## Polar metabolites in Fusobacterium nucleatum cultures after 6 h in CHG medium

Fusobacterium nucleatum is an anaerobe from the mouth and gut, linked to periodontal disease and colorectal cancer, that ferments amino acids rather than sugars for energy. It was grown anaerobically in CHG medium, a brain heart infusion base with added sugars, cysteine, hemin, vitamin K, minerals and vitamins. Whole culture (cells plus medium) was extracted for hydrophilic-interaction LC-MS in positive ion mode.

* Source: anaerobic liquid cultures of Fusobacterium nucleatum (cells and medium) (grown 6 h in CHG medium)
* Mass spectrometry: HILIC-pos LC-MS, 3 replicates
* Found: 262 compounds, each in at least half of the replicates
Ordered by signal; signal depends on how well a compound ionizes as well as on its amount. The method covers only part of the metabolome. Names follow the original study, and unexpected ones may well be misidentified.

* Phenylalanine
* Leucine
* Isoleucine
* Tryptophan
* Valine
* Tyrosine
* GABA
* Dimethylarginine
* Adenosine
* Glycine
* beta-Alanine
* Pyroglutamic acid
* Aminoisobutyric acid
* Ile-Val
* Betaine
* Prolylglycine
* Arginine
* SDMA
* Glycerophosphocholine
* Choline
* Ile-Ile
* Ile-Pro
* Aspartyl-threonine
* Lysine
* Pantothenic acid
* Proline
* N-Acetylisoputreanine
* Arg-Leu
* Creatinine
* His-Leu
* Val-Ala
* Methionine
* Lys-Ile
* Guanosine
* Valyl-proline
* Ile-Asn
* Ile-Gln
* Lys-Val
* Ile-Lys
* Isoleucyl-Phenylalanine
* Tyramine
* Val-Lys
* Pro-Lys
* Thiamine
* Val-Glu
* Lys-Phe
* Ile-Ser
* Maltose
* Ile-Met
* Thr-Ile
* Carnitine
* Urocanic acid
* Phosphocholine
* Glutamic acid
* Val-Phe
* Asparagine
* Alanyl-lysine
* N6,N6,N6-Trimethyllysine
* Alanine
* Leucyl-Tyrosine
* Histidine
* Ile-Glu
* Phe-Leu
* Arg-Val
* Inosine
* Methionine sulfoxide
* Pro-Ala
* Arginyl-proline
* Arginyl-alanine
* His-Pro
* Arg-Phe
* Val-Arg
* Ser-Pro
* cAMP
* Phenethylamine
* Deoxycytidine
* Nicotinamide
* Ala-Phe
* Isoleucyl-Alanine
* C-Glycosyltryptophan
* Pro-Pro
* Sucrose
* Thr-Phe
* Glu-Pro
* Thr-Lys
* Asn-Ile
* Valyl-tryptophan
* Valyl-Methionine
* Gln-Ala
* N-Acetylglutamic acid
* Ile-Thr
* Met-Ile
* N6-Acetyllysine
* Seryl-isoleucine
* Tyrosyl-Valine
* Carnosine
* Ile-Trp
* Pipecolic acid
* Threonine
* Val-Gln
* 5-Hydroxytryptophan
* Glu-Gln
* Aspartic acid
* Ser-Phe
* Tyr-Lys
* His-Phe
* Val-Tyr
* Ser-Val
* N6,N6-Dimethyllysine
* Glutamine
* Pro-Tyr
* Valyl-Asparagine
* Glutamyl-Alanine
* Tyr-Pro
* Harman
* 5-Methylcytidine
* Trp-Ile
* Thr-Ser
* 7-Methylguanine
* Xanthosine
* Dethiobiotin
* Nicotinic acid
* Cytidine
* Trp-Val
* Pro-Thr
* His-Val
* Valyl-Glycine
* Ala-Thr
* Glycyl-proline
* Serine
* Thr-Gly
* Thr-Arg
* Asparaginyl-Valine
* Ala-Trp
* Phe-Gly
* N1-Acetylspermidine
* Val-Ser
* Ala-Ala
* Thr-Thr
* Glycyl-Valine
* Ser-Gln
* Asn-Thr
* Asp-Pro
* N-Acetyltryptophan
* Thr-Ala
* Pro-Phe
* Asparaginyl-Glutamic acid
* Cytosine
* Ala-Met
* Trigonelline
* Thr-Gln
* Tyr-Met
* Trp-Gly
* Methionyl-Valine
* Val-Asp
* N-Acetylornithine
* Taurine
* Lys-Gln
* Ser-Lys
* Hexose
* Phe-Arg
* Met-Phe
* Pterin
* N-Acetylglutamine
* Arg-Trp
* Phe-Tyr
* Thr-Tyr
* Biotin
* Gly-Arg
* Lysyl-Glycine
* Phe-Thr
* Xanthine
* Asp-Val
* N-Acetylphenylalanine
* Phe-Ser
* Lys-Glu
* Arg-Met
* Glu-Thr
* Tetradecylamine
* Pro-His
* Pseudouridine
* N-Acetylarginine
* Threonyl-Tryptophan
* Thr-Glu
* Ser-Trp
* Glu-Asn
* N-Monomethylarginine
* His-Tyr
* N1,N8-Diacetylspermidine
* Asparaginyl-Alanine
* N2,N2-Dimethylguanosine
* N-Acetylputrescine
* Asparaginyl-Lysine
* Ser-Met
* Ser-Tyr
* 3-Dehydroxycarnitine
* Asp-Gln
* Trp-Phe
* 1-Methylguanosine
* Glu-Gly
* Gly-Gln
* His-Thr
* O-Ethylhomoserine
* Histamine
* Gln-Gly
* 3-Methylhistidine
* Phe-Trp
* Met-Gln
* N-Acetylleucine
* Phenylacetylglutamine
* N-Acetylaspartic acid
* 4-Acetamidobutanoic acid
* Trp-Thr
* Trp-Met
* Ser-Asn
* N-Acetylmethionine
* Methylguanidine
* N-Acetylserine
* Tyrosyl-Tryptophan
* Tryptamine
* N-Acetylhistidine
* Cadaverine
* 5-Aminovaleric acid betaine
* 1-Methylguanine
* N6-Methyllysine
* Kynurenic acid
* Gly-Ser
* 5-Methylcytosine
* 2-Methylguanosine
* Ectoine
* Trp-Tyr
* Homocitrulline
* CAR 4:0
* FAPy-adenine
* Tyr-Asn
* Met-Thr
* Serotonin
* CAR 5:0;O
* 3-Methoxytyramine
* Acetylcholine
* Proline betaine
* Indole-4-carboxaldehyde
* Gly-Asp
* 3-Hydroxynorvaline
* Trp-Ser
* Cyclohexylamine
* Anserine
* 5-Hydroxytryptophol
* 3-Methoxyanthranilic acid
* Tridecylamine
* Palmitoleoyl ethanolamide
* DOPA
* 3-Methylhistamine
* Putrescine
* Gln-Phe
* CAR 5:0
* SPB 20:0;O2
* N,N-Dimethylhexadecylamine
* N-Methylpipecolic acid
* Acisoga
* Hippuric acid
* 3-Hydroxyanthranilic acid

Free aromatic and branched-chain amino acids dominate the signal, followed by GABA and many dipeptides from the medium's protein digests. At this early time the profile mainly reflects the broth. Intensities also depend on ionization efficiency.